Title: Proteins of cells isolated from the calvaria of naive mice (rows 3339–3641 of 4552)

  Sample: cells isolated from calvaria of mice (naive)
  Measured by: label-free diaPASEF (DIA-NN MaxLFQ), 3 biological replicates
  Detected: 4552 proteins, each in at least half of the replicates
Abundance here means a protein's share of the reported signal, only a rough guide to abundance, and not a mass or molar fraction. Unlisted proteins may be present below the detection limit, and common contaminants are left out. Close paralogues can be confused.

Xpot (Exportin-T): 26 ppm; Zfand6 (AN1-type zinc finger protein 6): 26 ppm; Chm (Rab proteins geranylgeranyltransferase component A 1): 26 ppm, found in 2 of 3; Erlin1 (Erlin-1): 26 ppm; Zzef1 (Zinc finger ZZ-type and EF-hand domain-containing protein 1): 26 ppm, found in 2 of 3; Xrcc5 (X-ray repair cross-complementing protein 5): 26 ppm, found in 2 of 3; Gamt (Guanidinoacetate N-methyltransferase): 26 ppm; Prpf40b/Prpf40a (Pre-mRNA-processing factor 40 homolog B): 26 ppm; Ntaq1 (Protein N-terminal glutamine amidohydrolase): 26 ppm; Lactb2 (Endoribonuclease LACTB2): 26 ppm, found in 2 of 3; Rwdd1 (RWD domain-containing protein 1): 26 ppm, found in 2 of 3; Cc2d1b (Coiled-coil and C2 domain-containing protein 1B): 26 ppm, found in 2 of 3; Trmt2a (tRNA (uracil-5-)-methyltransferase homolog A): 25 ppm, found in 2 of 3; Pdpk1 (3-phosphoinositide-dependent protein kinase 1): 25 ppm, found in 2 of 3; Mrpl39 (Large ribosomal subunit protein mL39): 25 ppm, found in 2 of 3; Slc38a5 (Sodium-coupled neutral amino acid transporter 5): 25 ppm, found in 2 of 3; Atad2b (ATPase family, AAA domain-containing 2B): 25 ppm, found in 2 of 3; Mrpl9 (Large ribosomal subunit protein bL9m): 25 ppm; Vrk3 (Serine/threonine-protein kinase VRK3): 25 ppm; Smpdl3a (Cyclic GMP-AMP phosphodiesterase SMPDL3A): 25 ppm, found in 2 of 3; Heatr1 (HEAT repeat-containing protein 1): 25 ppm; Cip2a (Protein CIP2A): 25 ppm, found in 2 of 3; Sel1l (Protein sel-1 homolog 1): 25 ppm; Gcc1 (GRIP and coiled-coil domain-containing protein 1): 25 ppm, found in 2 of 3; Mrpl13 (Large ribosomal subunit protein uL13m): 25 ppm, found in 2 of 3.
Cstdc4 (Cystatin domain-containing 4): 25 ppm, found in 2 of 3; Eci2 (Enoyl-CoA delta isomerase 2): 25 ppm; Ppp4r1 (Serine/threonine-protein phosphatase 4 regulatory subunit 1): 25 ppm, found in 2 of 3; Unc45a (Protein unc-45 homolog A): 25 ppm; Exoc7 (Exocyst complex component 7): 25 ppm; Nubp2 (Cytosolic Fe-S cluster assembly factor NUBP2): 25 ppm; Seh1l (Nucleoporin SEH1): 25 ppm, found in 2 of 3; Htra1 (Serine protease HTRA1): 25 ppm; Them6 (Protein THEM6): 25 ppm, found in 2 of 3; Bsdc1 (BSD domain-containing protein 1): 25 ppm; Smndc1 (Survival of motor neuron-related-splicing factor 30): 25 ppm; Oxr1 (Oxidation resistance protein 1): 25 ppm, found in 2 of 3; Slfn1 (Schlafen family member 1): 25 ppm, found in 2 of 3; Scfd2 (Sec1 family domain-containing protein 2): 25 ppm; Metap1 (Methionine aminopeptidase 1): 25 ppm, found in 2 of 3; Prp4k (Serine/threonine-protein kinase PRP4 homolog): 25 ppm, found in 2 of 3; Rprd1a/Rprd1b (Regulation of nuclear pre-mRNA domain-containing protein 1A): 25 ppm; Abhd14b (Putative protein-lysine deacylase ABHD14B): 25 ppm, found in 2 of 3; Tp53bp1 (TP53-binding protein 1): 25 ppm, found in 2 of 3; Mapkapk2 (MAP kinase-activated protein kinase 2): 25 ppm, found in 2 of 3; Hbq1b (Globin d1): 25 ppm, found in 2 of 3; Gatad2b (Transcriptional repressor p66-beta): 25 ppm, found in 2 of 3; Dnajb4 (DnaJ homolog subfamily B member 4): 25 ppm, found in 2 of 3; Rab24 (Ras-related protein Rab-24): 25 ppm, found in 2 of 3; Aspscr1 (Tether containing UBX domain for GLUT4): 25 ppm, found in 2 of 3.
Mrpl46 (Large ribosomal subunit protein mL46): 25 ppm; Arl8b (ADP-ribosylation factor-like protein 8B): 25 ppm, found in 2 of 3; Nin (Ninein): 25 ppm; Papss2 (Bifunctional 3'-phosphoadenosine 5'-phosphosulfate synthase 2): 25 ppm; Tmsb10 (Thymosin beta-10): 25 ppm; Taf9 (Transcription initiation factor TFIID subunit 9): 25 ppm, found in 2 of 3; Rpl29 (Large ribosomal subunit protein eL29): 25 ppm; Ndrg1 (Protein NDRG1): 25 ppm; Usp25 (Ubiquitin carboxyl-terminal hydrolase 25): 25 ppm, found in 2 of 3; Clcc1 (Chloride channel CLIC-like protein 1): 25 ppm, found in 2 of 3; Pfkfb3 (6-phosphofructo-2-kinase): 25 ppm, found in 2 of 3; Mtx1 (Metaxin-1): 25 ppm, found in 2 of 3; Nt5c3b (7-methylguanosine phosphate-specific 5'-nucleotidase): 25 ppm, found in 2 of 3; Itpr3 (Inositol 1,4,5-trisphosphate-gated calcium channel ITPR3): 25 ppm, found in 2 of 3; Virma (Protein virilizer homolog): 25 ppm; Tacc1 (Transforming acidic coiled-coil-containing protein 1): 25 ppm, found in 2 of 3; Bcl10 (B-cell lymphoma/leukemia 10): 25 ppm, found in 2 of 3; Skic3 (Superkiller complex protein 3): 25 ppm, found in 2 of 3; Birc6 (Dual E2 ubiquitin-conjugating enzyme/E3 ubiquitin-protein ligase BIRC6): 24 ppm; Ndst2 (Bifunctional heparan sulfate N-deacetylase/N-sulfotransferase 2): 24 ppm; Urb2 (URB2 ribosome biogenesis 2 homolog (S. cerevisiae)): 24 ppm, found in 2 of 3; Os9 (Protein OS-9): 24 ppm; Pfkm (ATP-dependent 6-phosphofructokinase, muscle type): 24 ppm; Get4 (Golgi to ER traffic protein 4 homolog): 24 ppm; Hgs (Hepatocyte growth factor-regulated tyrosine kinase substrate): 24 ppm, found in 2 of 3.
Exoc2 (Exocyst complex component 2): 24 ppm; Aga (N(4)-(beta-N-acetylglucosaminyl)-L-asparaginase): 24 ppm, found in 2 of 3; Dync1li2 (Cytoplasmic dynein 1 light intermediate chain 2): 24 ppm; Ttc13 (Tetratricopeptide repeat domain 13): 24 ppm, found in 2 of 3; Etv6 (Transcription factor ETV6): 24 ppm, found in 2 of 3; Mrps24 (Small ribosomal subunit protein uS3m): 24 ppm; Fhip2a (FHF complex subunit HOOK interacting protein 2A): 24 ppm, found in 2 of 3; Wdr43 (WD repeat-containing protein 43): 24 ppm; Mme (Neprilysin): 24 ppm; Pdlim7 (PDZ and LIM domain protein 7): 24 ppm, found in 2 of 3; Nop16 (Nucleolar protein 16): 24 ppm, found in 2 of 3; Lsm12 (Protein LSM12): 24 ppm, found in 2 of 3; Polr2i (DNA-directed RNA polymerase II subunit RPB9): 24 ppm, found in 2 of 3; Ints8 (Integrator complex subunit 8): 24 ppm; Ikbkb (Inhibitor of nuclear factor kappa-B kinase subunit beta): 24 ppm, found in 2 of 3; Dnajc10 (DnaJ homolog subfamily C member 10): 24 ppm; Hccs (Holocytochrome c-type synthase): 24 ppm; Usp13 (Ubiquitin carboxyl-terminal hydrolase 13): 24 ppm; Eif2ak1 (Eukaryotic translation initiation factor 2-alpha kinase 1): 24 ppm, found in 2 of 3; Nln (Neurolysin, mitochondrial): 24 ppm; Mccc2 (Methylcrotonoyl-CoA carboxylase beta chain, mitochondrial): 24 ppm, found in 2 of 3; Ankrd17 (Ankyrin repeat domain-containing protein 17): 24 ppm, found in 2 of 3; Asf1a (Histone chaperone ASF1A): 24 ppm, found in 2 of 3; Kif2c (Kinesin-like protein KIF2C): 24 ppm, found in 2 of 3; Ccdc30 (Coiled-coil domain-containing protein 30): 24 ppm, found in 2 of 3.
Dnph1 (5-hydroxymethyl-dUMP N-hydrolase): 24 ppm, found in 2 of 3; Tk1 (Thymidine kinase, cytosolic): 24 ppm; Mark2 (Serine/threonine-protein kinase MARK2): 24 ppm, found in 2 of 3; Sema4a (Semaphorin-4A): 24 ppm, found in 2 of 3; Sestd1 (SEC14 domain and spectrin repeat-containing protein 1): 24 ppm; Gmeb1 (Glucocorticoid modulatory element-binding protein 1): 24 ppm, found in 2 of 3; Acot2 (Acyl-coenzyme A thioesterase 2, mitochondrial): 24 ppm, found in 2 of 3; Dgkz (Diacylglycerol kinase zeta): 24 ppm, found in 2 of 3; Cenph (Centromere protein H): 24 ppm, found in 2 of 3; Brcc3 (Lys-63-specific deubiquitinase BRCC36): 24 ppm; Srp14 (Signal recognition particle 14 kDa protein): 24 ppm; Cirbp (Cold-inducible RNA-binding protein): 24 ppm; Abhd5 (1-acylglycerol-3-phosphate O-acyltransferase ABHD5): 24 ppm; Mrpl28 (Large ribosomal subunit protein bL28m): 24 ppm, found in 2 of 3; Pym1 (Partner of Y14 and mago): 24 ppm; Dffa (DNA fragmentation factor subunit alpha): 24 ppm, found in 2 of 3; Mmrn1 (Multimerin-1): 24 ppm; Nadk2 (NAD kinase 2, mitochondrial): 23 ppm, found in 2 of 3; Slmap (Sarcolemmal membrane-associated protein): 23 ppm, found in 2 of 3; Rnase4 (Ribonuclease 4): 23 ppm, found in 2 of 3; Fkbp15 (FK506-binding protein 15): 23 ppm, found in 2 of 3; Eipr1 (EARP and GARP complex-interacting protein 1): 23 ppm, found in 2 of 3; Slc25a21 (Mitochondrial 2-oxodicarboxylate carrier): 23 ppm, found in 2 of 3; Synj2bp (Synaptojanin-2-binding protein): 23 ppm, found in 2 of 3; Sptlc2 (Serine palmitoyltransferase 2): 23 ppm, found in 2 of 3.
Rab3il1 (Guanine nucleotide exchange factor for Rab-3A): 23 ppm, found in 2 of 3; Pofut1 (GDP-fucose protein O-fucosyltransferase 1): 23 ppm; Pgam5 (Serine/threonine-protein phosphatase PGAM5, mitochondrial): 23 ppm, found in 2 of 3; Slc25a10 (Mitochondrial dicarboxylate carrier): 23 ppm, found in 2 of 3; Lrrc20 (Leucine-rich repeat-containing protein 20): 23 ppm, found in 2 of 3; Slc2a1 (Solute carrier family 2, facilitated glucose transporter member 1): 23 ppm, found in 2 of 3; Dok1 (Docking protein 1): 23 ppm, found in 2 of 3; Ubr7 (Putative E3 ubiquitin-protein ligase UBR7): 23 ppm, found in 2 of 3; Irf3 (Interferon regulatory factor 3): 23 ppm, found in 2 of 3; Sptlc1 (Serine palmitoyltransferase 1): 23 ppm, found in 2 of 3; Tpx2 (Targeting protein for Xklp2): 23 ppm, found in 2 of 3; Smim11 (Small integral membrane protein 11): 23 ppm; Akr1b10 (Aldo-keto reductase family 1, member B10 (aldose reductase)): 23 ppm, found in 2 of 3; Utrn (Utrophin): 23 ppm, found in 2 of 3; Rtf1 (RNA polymerase-associated protein RTF1 homolog): 23 ppm, found in 2 of 3; Pdcl (Phosducin-like protein): 23 ppm, found in 2 of 3; Siglec12 (Sialic acid-binding Ig-like lectin 12): 23 ppm; Bpnt2 (Golgi-resident adenosine 3',5'-bisphosphate 3'-phosphatase): 23 ppm; Polr1c (DNA-directed RNA polymerases I and III subunit RPAC1): 23 ppm; Dcaf8 (DDB1- and CUL4-associated factor 8): 23 ppm, found in 2 of 3; Iqsec1 (IQ motif and SEC7 domain-containing protein 1): 23 ppm, found in 2 of 3; Klc1 (Kinesin light chain 1): 23 ppm; Ftsj3 (pre-rRNA 2'-O-ribose RNA methyltransferase FTSJ3): 23 ppm, found in 2 of 3; Grm1 (Metabotropic glutamate receptor 1): 23 ppm; Drap1 (Dr1-associated corepressor): 23 ppm.
Acbd3 (Golgi resident protein GCP60): 23 ppm, found in 2 of 3; Ctnnd1 (Catenin delta-1): 23 ppm, found in 2 of 3; Phospho1 (Phosphoethanolamine/phosphocholine phosphatase): 23 ppm, found in 2 of 3; Use1 (Vesicle transport protein USE1): 23 ppm; Flt4 (Vascular endothelial growth factor receptor 3): 23 ppm; Pgrmc2 (Membrane-associated progesterone receptor component 2): 23 ppm, found in 2 of 3; Carmil1 (F-actin-uncapping protein LRRC16A): 23 ppm; Sigmar1 (Sigma non-opioid intracellular receptor 1): 23 ppm, found in 2 of 3; Polr2j (DNA-directed RNA polymerase II subunit RPB11): 23 ppm; Wdr91 (WD repeat-containing protein 91): 23 ppm, found in 2 of 3; Rbm15 (RNA-binding protein 15): 23 ppm, found in 2 of 3; Rab3gap2 (Rab3 GTPase-activating protein non-catalytic subunit): 23 ppm, found in 2 of 3; Bst1 (ADP-ribosyl cyclase/cyclic ADP-ribose hydrolase 2): 23 ppm; Exoc6 (Exocyst complex component 6): 23 ppm, found in 2 of 3; Ppt1 (Palmitoyl-protein thioesterase 1): 23 ppm, found in 2 of 3; Crk (Adapter molecule crk): 23 ppm, found in 2 of 3; Myl6b (Myosin light chain 6B): 23 ppm, found in 2 of 3; Cd2ap (CD2-associated protein): 23 ppm, found in 2 of 3; Nisch (Nischarin): 23 ppm, found in 2 of 3; Tuba8 (Tubulin alpha-8 chain): 23 ppm, found in 2 of 3; Tbrg4 (FAST kinase domain-containing protein 4): 23 ppm, found in 2 of 3; Pla2g4a (Cytosolic phospholipase A2): 23 ppm, found in 2 of 3; Ttc38 (Tetratricopeptide repeat protein 38): 23 ppm; Commd9 (COMM domain-containing protein 9): 23 ppm, found in 2 of 3; Lamc1 (Laminin subunit gamma-1): 23 ppm, found in 2 of 3.
Mrps6 (Small ribosomal subunit protein bS6m): 22 ppm, found in 2 of 3; Ado (2-aminoethanethiol dioxygenase): 22 ppm, found in 2 of 3; Rbm6 (RNA-binding motif protein 6): 22 ppm, found in 2 of 3; Heatr3 (HEAT repeat-containing protein 3): 22 ppm; Cyria (CYFIP-related Rac1 interactor A): 22 ppm, found in 2 of 3; Tubgcp3 (Gamma-tubulin complex component 3): 22 ppm; Actr5 (Actin-related protein 5): 22 ppm, found in 2 of 3; Cpm (Carboxypeptidase M): 22 ppm; Ctdspl2 (CTD small phosphatase-like protein 2): 22 ppm, found in 2 of 3; Agfg1 (Arf-GAP domain and FG repeat-containing protein 1): 22 ppm; Jak1 (Tyrosine-protein kinase JAK1): 22 ppm, found in 2 of 3; Ccdc25 (Coiled-coil domain-containing protein 25): 22 ppm, found in 2 of 3; Brox (BRO1 domain-containing protein BROX): 22 ppm; Atrx (Transcriptional regulator ATRX): 22 ppm; Ash2l (Set1/Ash2 histone methyltransferase complex subunit ASH2): 22 ppm, found in 2 of 3; Nagk (N-acetyl-D-glucosamine kinase): 22 ppm; Ndufa3 (NADH dehydrogenase [ubiquinone] 1 alpha subcomplex subunit 3): 22 ppm, found in 2 of 3; Dpm3 (Dolichol-phosphate mannosyltransferase subunit 3): 22 ppm, found in 2 of 3; Ago3/Ago2/Ago1 (Protein argonaute-3): 22 ppm; Micu1 (Calcium uptake protein 1, mitochondrial): 22 ppm; Gpkow (G-patch domain and KOW motifs-containing protein): 22 ppm, found in 2 of 3; Fnbp4 (Formin-binding protein 4): 22 ppm; Akr7a2 (Aflatoxin B1 aldehyde reductase member 2): 22 ppm; Lamtor2 (Ragulator complex protein LAMTOR2): 22 ppm, found in 2 of 3; Pam16 (Mitochondrial import inner membrane translocase subunit TIM16): 22 ppm, found in 2 of 3.
Ifrd2 (Interferon-related developmental regulator 2): 22 ppm, found in 2 of 3; Zkscan16 (Zinc finger with KRAB and SCAN domains 16): 22 ppm, found in 2 of 3; Ints9 (Integrator complex subunit 9): 22 ppm, found in 2 of 3; Tfip11 (Tuftelin-interacting protein 11): 22 ppm, found in 2 of 3; Ctr9 (RNA polymerase-associated protein CTR9 homolog): 22 ppm, found in 2 of 3; Ccndbp1 (Cyclin-D1-binding protein 1): 22 ppm, found in 2 of 3; Dis3 (Exosome complex exonuclease RRP44): 22 ppm, found in 2 of 3; Stxbp5 (Syntaxin-binding protein 5): 22 ppm, found in 2 of 3; Scarb1 (Scavenger receptor class B member 1): 22 ppm, found in 2 of 3; Ufl1 (E3 UFM1-protein ligase 1): 22 ppm, found in 2 of 3; Cfp (Properdin): 22 ppm, found in 2 of 3; Sbno1 (Protein strawberry notch homolog 1): 22 ppm, found in 2 of 3; Gins4 (DNA replication complex GINS protein SLD5): 22 ppm, found in 2 of 3; Rabep2 (Rab GTPase-binding effector protein 2): 22 ppm, found in 2 of 3; Nlrx1 (NLR family member X1): 22 ppm; Tspan14 (Tetraspanin-14): 22 ppm; Tmem87a (Transmembrane protein 87A): 22 ppm, found in 2 of 3; Srrm1 (Serine/arginine repetitive matrix protein 1): 22 ppm; Pxylp1 (2-phosphoxylose phosphatase 1): 22 ppm, found in 2 of 3; Ranbp10 (Ran-binding protein 10): 22 ppm, found in 2 of 3; Tmod1 (Tropomodulin-1): 22 ppm, found in 2 of 3; Prkab1 (5'-AMP-activated protein kinase subunit beta-1): 22 ppm, found in 2 of 3; Cul4b (Cullin-4B): 22 ppm, found in 2 of 3; Wdr12 (Ribosome biogenesis protein WDR12): 22 ppm, found in 2 of 3; Nid2 (Nidogen-2): 22 ppm, found in 2 of 3.
Fip1l1 (Pre-mRNA 3'-end-processing factor FIP1): 22 ppm, found in 2 of 3; Armt1 (Damage-control phosphatase ARMT1): 22 ppm, found in 2 of 3; Atp11b (Phospholipid-transporting ATPase IF): 22 ppm, found in 2 of 3; Cytl1 (Cytokine-like 1): 22 ppm, found in 2 of 3; Sdf2l1 (Stromal cell-derived factor 2-like protein 1): 22 ppm, found in 2 of 3; Kiaa0513 (Uncharacterized protein KIAA0513): 21 ppm, found in 2 of 3; Usp39 (Ubiquitin carboxyl-terminal hydrolase 39): 21 ppm; Cep170b (Centrosomal protein of 170 kDa protein B): 21 ppm, found in 2 of 3; Slfn14 (Protein SLFN14): 21 ppm, found in 2 of 3; Ap4b1 (AP-4 complex subunit beta-1): 21 ppm; Trappc4 (Trafficking protein particle complex subunit 4): 21 ppm, found in 2 of 3; Rasa1 (RAS p21 protein activator 1): 21 ppm; Ankrd13a (Ankyrin repeat domain-containing protein 13A): 21 ppm, found in 2 of 3; Slc9a1 (Sodium/hydrogen exchanger 1): 21 ppm, found in 2 of 3; Nudt16 (U8 snoRNA-decapping enzyme): 21 ppm; Suv39h1 (Histone-lysine N-methyltransferase SUV39H1): 21 ppm, found in 2 of 3; Ddx18 (ATP-dependent RNA helicase DDX18): 21 ppm, found in 2 of 3; Ptpn21 (Tyrosine-protein phosphatase non-receptor type 21): 21 ppm; Ncor1 (Nuclear receptor corepressor 1): 21 ppm, found in 2 of 3; Eif2b2 (Translation initiation factor eIF2B subunit beta): 21 ppm; Pitpnc1 (Cytoplasmic phosphatidylinositol transfer protein 1): 21 ppm, found in 2 of 3; Rnf20 (E3 ubiquitin-protein ligase BRE1A): 21 ppm, found in 2 of 3; Hmg20a (High mobility group protein 20A): 21 ppm; Cwc22 (Pre-mRNA-splicing factor CWC22 homolog): 21 ppm, found in 2 of 3; Rbm4/Rbm4b (RNA-binding protein 4): 21 ppm.
Fhod1 (FH1/FH2 domain-containing protein 1): 21 ppm; Gng5 (Guanine nucleotide-binding protein G(I)/G(S)/G(O) subunit gamma-5): 21 ppm, found in 2 of 3; Ktn1 (Kinectin): 21 ppm; Lman2l (VIP36-like protein): 21 ppm, found in 2 of 3; Csgalnact2 (Chondroitin sulfate N-acetylgalactosaminyltransferase 2): 21 ppm, found in 2 of 3; Oga (Protein O-GlcNAcase): 21 ppm, found in 2 of 3; Tomm5 (Mitochondrial import receptor subunit TOM5 homolog): 21 ppm, found in 2 of 3; Ermap (Erythroid membrane-associated protein): 21 ppm, found in 2 of 3; Tbc1d2b (TBC1 domain family member 2B): 21 ppm, found in 2 of 3; Pik3cd (Phosphatidylinositol 4,5-bisphosphate 3-kinase catalytic subunit delta isoform): 21 ppm, found in 2 of 3; Sgo1 (Shugoshin 1): 21 ppm, found in 2 of 3; Ssbp3 (Single-stranded DNA-binding protein 3): 21 ppm, found in 2 of 3; Sdcbp (Syntenin-1): 21 ppm, found in 2 of 3; Rmdn3 (Regulator of microtubule dynamics protein 3): 21 ppm, found in 2 of 3; Slc28a2 (Sodium/nucleoside cotransporter 2): 21 ppm, found in 2 of 3; Eloa (Elongin-A): 21 ppm, found in 2 of 3; Nit1 (Deaminated glutathione amidase): 21 ppm, found in 2 of 3; Mrpl3 (Large ribosomal subunit protein uL3m): 21 ppm, found in 2 of 3; Tacc3 (Transforming acidic coiled-coil-containing protein 3): 21 ppm; Dnajb6 (DnaJ homolog subfamily B member 6): 21 ppm, found in 2 of 3; Htatsf1 (17S U2 SnRNP complex component HTATSF1): 21 ppm, found in 2 of 3; Rnf123 (E3 ubiquitin-protein ligase RNF123): 21 ppm, found in 2 of 3; Anapc1 (Anaphase-promoting complex subunit 1): 21 ppm, found in 2 of 3; Clu (Clusterin): 21 ppm, found in 2 of 3; Myo9b (Unconventional myosin-IXb): 21 ppm, found in 2 of 3.
Mycbp2 (E3 ubiquitin-protein ligase MYCBP2): 21 ppm, found in 2 of 3; Nosip (Nitric oxide synthase-interacting protein): 21 ppm, found in 2 of 3; Vps16 (Vacuolar protein sorting-associated protein 16 homolog): 21 ppm, found in 2 of 3; Ncoa5 (Nuclear receptor coactivator 5): 21 ppm, found in 2 of 3; RtcA (RNA 3'-terminal phosphate cyclase): 21 ppm; Pold2 (DNA polymerase delta subunit 2): 21 ppm, found in 2 of 3; Ctu2 (Cytoplasmic tRNA 2-thiolation protein 2): 21 ppm, found in 2 of 3; Neu1 (Sialidase-1): 21 ppm; C1qc (Complement C1q subcomponent subunit C): 21 ppm; Gpx7 (Glutathione peroxidase 7): 21 ppm, found in 2 of 3; Msi2 (RNA-binding protein Musashi homolog 2): 21 ppm; Kmt2a (Histone-lysine N-methyltransferase 2A): 21 ppm, found in 2 of 3; Mcrip1 (Mapk-regulated corepressor-interacting protein 1): 21 ppm, found in 2 of 3; Phf2 (Lysine-specific demethylase PHF2): 21 ppm, found in 2 of 3; Cnpy3 (Protein canopy homolog 3): 20 ppm, found in 2 of 3; Mrps31 (Small ribosomal subunit protein mS31): 20 ppm, found in 2 of 3; Ndrg3 (Protein NDRG3): 20 ppm, found in 2 of 3; Dbr1 (Lariat debranching enzyme): 20 ppm, found in 2 of 3; Gcdh (Glutaryl-CoA dehydrogenase, mitochondrial): 20 ppm, found in 2 of 3; Ncapg2 (Condensin-2 complex subunit G2): 20 ppm, found in 2 of 3; Thoc3 (THO complex subunit 3): 20 ppm, found in 2 of 3; Unc93b1 (Protein unc-93 homolog B1): 20 ppm; Steep1 (STING ER exit protein): 20 ppm, found in 2 of 3; Adap1 (ArfGAP with dual PH domains 1): 20 ppm, found in 2 of 3; Rnf126 (E3 ubiquitin-protein ligase RNF126): 20 ppm, found in 2 of 3.
Pag1 (Phosphoprotein associated with glycosphingolipid-enriched microdomains 1): 20 ppm, found in 2 of 3; Lgals3bp (Galectin-3-binding protein): 20 ppm, found in 2 of 3; Dgat1 (Diacylglycerol O-acyltransferase 1): 20 ppm.